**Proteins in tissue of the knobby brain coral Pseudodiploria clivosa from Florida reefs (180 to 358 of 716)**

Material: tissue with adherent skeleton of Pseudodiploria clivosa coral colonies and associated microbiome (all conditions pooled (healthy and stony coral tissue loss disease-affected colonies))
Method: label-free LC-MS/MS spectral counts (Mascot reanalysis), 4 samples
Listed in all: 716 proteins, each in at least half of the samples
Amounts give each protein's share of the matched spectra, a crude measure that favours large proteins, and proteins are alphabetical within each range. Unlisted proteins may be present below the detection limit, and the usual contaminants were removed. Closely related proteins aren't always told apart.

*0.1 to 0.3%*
Ankyrin (A0A1J0CND4) from Orbicella faveolata
AP-1 complex subunit gamma (A0A2B4RGQ6) from Stylophora pistillata
Enoyl-CoA hydratase, mitochondrial (A0A2B4RHH5) from Stylophora pistillata
Eukaryotic peptide chain release factor subunit 1 (A0A2B4RIS5) from Stylophora pistillata
26S proteasome non-ATPase regulatory subunit 2 (A0A2B4RKT3) from Stylophora pistillata
Small nuclear ribonucleoprotein Sm D3 (A0A2B4RLC4) from Stylophora pistillata
N-acetylgalactosamine kinase (A0A2B4RPJ4) from Stylophora pistillata
Large ribosomal subunit protein uL14 (A0A2B4RSF8) from Stylophora pistillata
Small ribosomal subunit protein eS1 (A0A2B4RSK6) from Stylophora pistillata
Adenosylhomocysteinase (A0A2B4RVW6) from Stylophora pistillata
Polyubiquitin-C (A0A2B4S377) from Stylophora pistillata
Small nuclear ribonucleoprotein G (A0A2B4S6A4) from Stylophora pistillata
beta-N-acetylhexosaminidase (A0A2B4S6E3) from Stylophora pistillata
Proteasome subunit alpha type (A0A2B4SA27) from Stylophora pistillata
Alanine--glyoxylate aminotransferase 2, mitochondrial (A0A2B4SLQ6) from Stylophora pistillata
Small ribosomal subunit protein uS9 (A0A2B4SPI2) from Stylophora pistillata
10 kDa heat shock protein, mitochondrial (A0A2B4SPS6) from Stylophora pistillata
Ribosomal protein S6 kinase (A0A2B4SRP3) from Stylophora pistillata
Ras- protein Rab-8A (A0A9X0A6S7) from Desmophyllum pertusum
Proteasome subunit beta (A0AAD9Q3V8) from Acropora cervicornis
26S proteasome non-ATPase regulatory subunit 14 (A0AAD9QEY3) from Acropora cervicornis
Centrin-2 (A0AAD9UVA4) from Acropora cervicornis
Histone H2A (A0AAU9VYN8) from Pocillopora meandrina
Sodium/glucose cotransporter 4 (A0AAU9X637) from Pocillopora meandrina
Actin-related protein 2/3 complex subunit 4 (A0ABN8LSS8) from Porites evermanni
Proteasome subunit beta (A0ABN8M9S5) from Porites evermanni
Large ribosomal subunit protein uL18 (A0ABN8MH67) from Porites evermanni
HIT domain-containing protein (A0ABN8MU79) from Porites lobata
60S ribosomal protein L10 (A0ABN8P3L6) from Porites lobata
Prohibitin (A0ABN8QUX8) from Porites evermanni
Aconitate hydratase (A0ABN8SHL7) from Porites evermanni
Aconitate hydratase, mitochondrial (Aco2) from Stylophora pistillata
Alpha-centractin (ACTR1A) from Desmophyllum pertusum
Vitellogenin (AWC38_SpisGene2954) from Stylophora pistillata
Endoplasmic reticulum resident protein 29 (ERP29) from Desmophyllum pertusum
Ferrochelatase, mitochondrial (fech) from Stylophora pistillata
Glucose-6-phosphate 1-dehydrogenase (g6pd) from Stylophora pistillata
Lethal(2) giant larvae protein-like 1 (Llgl1) from Stylophora pistillata
Dolichyl-diphosphooligosaccharide--protein glycosyltransferase subunit STT3B (LOC118403582) from Branchiostoma floridae
NAD(P) transhydrogenase, mitochondrial (Nnt) from Stylophora pistillata
Dolichyl-diphosphooligosaccharide--protein glycosyltransferase 48 kDa subunit (OS493_000593) from Desmophyllum pertusum
Glycolipid transfer protein domain-containing protein (OS493_031367) from Desmophyllum pertusum
ATP synthase peripheral stalk subunit OSCP, mitochondrial (P5673_004611) from Acropora cervicornis
small monomeric GTPase (P5673_015000) from Acropora cervicornis
Core histone macro-H2A.1 (P5673_019923) from Acropora cervicornis
Multifunctional protein ADE2 (P5673_029815) from Acropora cervicornis
Xylose isomerase (PEVE_00030155) from Porites evermanni
AAA+ ATPase domain-containing protein (PEVE_00035298) from Porites evermanni
phosphoglucomutase (alpha-D-glucose-1,6-bisphosphate-dependent) (PGM1) from Stylophora pistillata
Phosphoacetylglucosamine mutase (PGM3) from Stylophora pistillata
Calcium-transporting ATPase (PMEA_00005733) from Pocillopora meandrina
40S ribosomal protein S25 (PMEA_00008543) from Pocillopora meandrina
Asparagine--tRNA ligase, cytoplasmic (PMEA_00010692) from Pocillopora meandrina
ATP-citrate synthase (PMEA_00011639) from Pocillopora meandrina
UTP--glucose-1-phosphate uridylyltransferase (PMEA_00013095) from Pocillopora meandrina
Alpha-glucosidase (PMEA_00015584) from Pocillopora meandrina
Glyceraldehyde-3-phosphate dehydrogenase (PMEA_00016227) from Pocillopora meandrina
Probable glutamine--tRNA ligase (PMEA_00017795) from Pocillopora meandrina
Coactosin-like protein (PMEA_00019011) from Pocillopora meandrina
Band 7 domain-containing protein (PMEA_00020309) from Pocillopora meandrina
Propionyl-CoA carboxylase alpha chain, mitochondrial (PMEA_00022913) from Pocillopora meandrina
TOG domain-containing protein (PMEA_00024470) from Pocillopora meandrina
GH18 domain-containing protein (PMEA_00027126) from Pocillopora meandrina
EF-hand domain-containing protein (PMEA_00028264) from Pocillopora meandrina
EF-hand domain-containing protein (PMEA_00028689) from Pocillopora meandrina
Xaa-Pro dipeptidase (PMEA_00029035) from Pocillopora meandrina
leucine--tRNA ligase (PMEA_00033677) from Pocillopora meandrina
Translocon Sec61/SecY plug domain-containing protein (PMEA_00033715) from Pocillopora meandrina
SAM domain-containing protein (PMEA_00035378) from Pocillopora meandrina
60S ribosomal protein L4-B (rpl4b) from Stylophora pistillata
60S ribosomal protein L7a (rpl7a) from Stylophora pistillata
Serine hydroxymethyltransferase (SHMT2) from Stylophora pistillata
U5 small nuclear ribonucleoprotein 200 kDa helicase (SNRNP200) from Stylophora pistillata
non-specific serine/threonine protein kinase (TTN) from Stylophora pistillata

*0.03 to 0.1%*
Protein transport protein Sec23A (A0A2B4R4F0) from Stylophora pistillata
Large ribosomal subunit protein eL30 (A0A2B4RB17) from Stylophora pistillata
RuvB-like helicase (A0A2B4RDT0) from Stylophora pistillata
Medium-chain specific acyl-CoA dehydrogenase, mitochondrial (A0A2B4RNW2) from Stylophora pistillata
Ubiquitin-like-conjugating enzyme ATG3 (A0A2B4RP09) from Stylophora pistillata
AP complex subunit sigma (A0A2B4RPC4) from Stylophora pistillata
Transmembrane emp24 domain-containing protein 4 (A0A2B4RUJ8) from Stylophora pistillata
THO complex subunit 4-A (A0A2B4RVB6) from Stylophora pistillata
Very long-chain specific acyl-CoA dehydrogenase, mitochondrial (A0A2B4RY02) from Stylophora pistillata
40S ribosomal protein S27 (A0A2B4RYK6) from Stylophora pistillata
Serine/threonine-protein kinase Sgk3 (A0A2B4RZ70) from Stylophora pistillata
small monomeric GTPase (A0A2B4RZJ5) from Stylophora pistillata
General vesicular transport factor p115 (A0A2B4S2P7) from Stylophora pistillata
Heterogeneous nuclear ribonucleoprotein U-like protein 1 (A0A2B4S4D9) from Stylophora pistillata
Endophilin-B1 (A0A2B4SB56) from Stylophora pistillata
26S proteasome non-ATPase regulatory subunit 11 (A0A2B4SEJ4) from Stylophora pistillata
Ras-related protein Rab-25 (A0A2B4SHF5) from Stylophora pistillata
Ras-related protein Rab-10 (A0A2B4SHH0) from Stylophora pistillata
Vacuolar protein sorting-associated protein 29 (A0A2B4SPU5) from Stylophora pistillata
Proteasome subunit alpha type (A0A2B4SQ00) from Stylophora pistillata
Histone-binding protein RBBP7 (A0A2B4SQP1) from Stylophora pistillata
UDP-glucuronic acid decarboxylase 1 (A0A2B4SSJ6) from Stylophora pistillata
Epsin-2 (A0A2B4SW75) from Stylophora pistillata
Putative S-adenosylmethionine-dependent methyltransferase (A0A2B4SYL2) from Stylophora pistillata
small monomeric GTPase (A0A2B4T2T1) from Stylophora pistillata
40S ribosomal protein S26 (A0AAD9UWH5) from Acropora cervicornis
Ras-related protein Rab-6A (A0AAD9VG87) from Acropora cervicornis
G protein-coupled receptor kinase (A0AAU9WDV1) from Pocillopora meandrina
Clathrin heavy chain (A0ABN8MDF2) from Porites evermanni
Large ribosomal subunit protein eL14 (A0ABN8MFH4) from Porites evermanni
ATP-citrate synthase (A0ABN8ML04) from Porites evermanni
EF-hand domain-containing protein (A0ABN8N376) from Porites evermanni
RNA helicase (A0ABN8NDA7) from Porites lobata
VP26B protein (A0ABN8QR49) from Porites lobata
L-glutamate gamma-semialdehyde dehydrogenase (Aldh4a1) from Stylophora pistillata
Actin-related protein 2/3 complex subunit (Arpc1a) from Stylophora pistillata
Actin-related protein 2/3 complex subunit 5 (Arpc5) from Stylophora pistillata
Argininosuccinate synthase (ass1) from Stylophora pistillata
Uncharacterized protein (AWC38_SpisGene15266) from Stylophora pistillata
Betaine--homocysteine S-methyltransferase 1 (bhmt) from Xenopus laevis
Calnexin (CANX) from Stylophora pistillata
Calpain-9 (Capn9) from Stylophora pistillata
Collagen alpha-3(VI) chain (COL6A3) from Stylophora pistillata
Disks large 3 (DLG3_2) from Desmophyllum pertusum
Dystrophin (DMD) from Stylophora pistillata
RNA helicase (EIF4A2) from Stylophora pistillata
Protein FAM49B (Fam49b) from Stylophora pistillata
Flotillin-1 (Flo-1) from Stylophora pistillata
Fascin (FSCN1) from Desmophyllum pertusum
alpha-L-fucosidase (FUCA1_5) from Desmophyllum pertusum
Gelsolin-like protein 2 (gelsolin) from Stylophora pistillata
Aspartate aminotransferase (GOT1) from Stylophora pistillata
Trifunctional enzyme subunit alpha, mitochondrial (HADHA) from Stylophora pistillata
Histone H3.3 (HTR4) from Arabidopsis thaliana
L-lactate dehydrogenase (ImpL3) from Stylophora pistillata
Isochorismatase domain-containing protein 2, mitochondrial (isoc2) from Stylophora pistillata
Myosin-10 (Myh10) from Stylophora pistillata
Large ribosomal subunit protein eL38 (NEMVEDRAFT_v1g226298) from Nematostella vectensis
FERM domain-containing protein (OS493_020195) from Desmophyllum pertusum
Glutamate dehydrogenase (OS493_026605) from Desmophyllum pertusum
Probable glycerol kinase (OS493_032504) from Desmophyllum pertusum
non-specific serine/threonine protein kinase (P5673_001309) from Acropora cervicornis
COP9 signalosome complex subunit 3 (P5673_006759) from Acropora cervicornis
Heat shock protein HSP 90-alpha 1 (P5673_008276) from Acropora cervicornis
Glutathionyl-hydroquinone reductase YqjG (P5673_012356) from Acropora cervicornis
Heat shock cognate 71 kDa protein (P5673_014012) from Acropora cervicornis
Sorcin (P5673_014793) from Acropora cervicornis
Citrate transport protein (P5673_014959) from Acropora cervicornis
Serine/threonine-protein phosphatase (P5673_020915) from Acropora cervicornis
Programmed cell death 6-interacting protein (PDCD6IP) from Stylophora pistillata
PDZ and LIM domain protein 5 (PDLIM5) from Stylophora pistillata
Phenylalanine--tRNA ligase beta subunit (PEVE_00019853) from Porites evermanni
Polyadenylate-binding protein (PEVE_00029921) from Porites evermanni
RNA helicase (PEVE_00033407) from Porites evermanni
Uncharacterized protein (PEVE_00034773) from Porites evermanni
EF-hand domain-containing protein (PLOB_00005117) from Porites lobata
PLAT domain-containing protein (PMEA_00001264) from Pocillopora meandrina
EF-hand domain-containing protein (PMEA_00003648) from Pocillopora meandrina
Acetyl-coenzyme A synthetase (PMEA_00004082) from Pocillopora meandrina
cAMP-dependent protein kinase (PMEA_00006788) from Pocillopora meandrina
T-complex protein 1 subunit gamma (PMEA_00010081) from Pocillopora meandrina
PCI domain-containing protein (PMEA_00011500) from Pocillopora meandrina
Bifunctional purine biosynthesis protein ATIC (PMEA_00011552) from Pocillopora meandrina
Large ribosomal subunit protein uL6 (PMEA_00012027) from Pocillopora meandrina
Annexin (PMEA_00013081) from Pocillopora meandrina
Neutral alpha-glucosidase AB (PMEA_00013266) from Pocillopora meandrina
Tight junction protein ZO-1-like (PMEA_00021138) from Pocillopora meandrina
4a-hydroxytetrahydrobiopterin dehydratase (PMEA_00022887) from Pocillopora meandrina
Phosphatase PP2A regulatory subunit A/Splicing factor 3B subunit 1-like HEAT repeat domain-containing protein (PMEA_00023189) from Pocillopora meandrina
Small ribosomal subunit protein uS10 (PMEA_00025312) from Pocillopora meandrina
Peptidase M20 dimerisation domain-containing protein (PMEA_00025519) from Pocillopora meandrina
Uncharacterized protein (PMEA_00028251) from Pocillopora meandrina
Small nuclear ribonucleoprotein-associated protein (PMEA_00028389) from Pocillopora meandrina
Pyruvate carboxylase (PMEA_00031477) from Pocillopora meandrina
RNA helicase (PMEA_00031677) from Pocillopora meandrina
Glutamate--tRNA ligase (PMEA_00033859) from Pocillopora meandrina
Transaldolase (PMEA_00034222) from Pocillopora meandrina
glutamyl aminopeptidase (PMEA_00034533) from Pocillopora meandrina
Aminopeptidase (PMEA_00035040) from Pocillopora meandrina
mRNA (guanine-N(7))-methyltransferase (RNMT) from Stylophora pistillata
Large ribosomal subunit protein uL2 (RpL8) from Stylophora pistillata
Small ribosomal subunit protein uS15 (Rps13) from Stylophora pistillata
Beta-1-syntrophin (SNTB1) from Stylophora pistillata
E1 ubiquitin-activating enzyme (UBA1) from Stylophora pistillata
von Willebrand factor A domain-containing protein 5A (Vwa5a) from Stylophora pistillata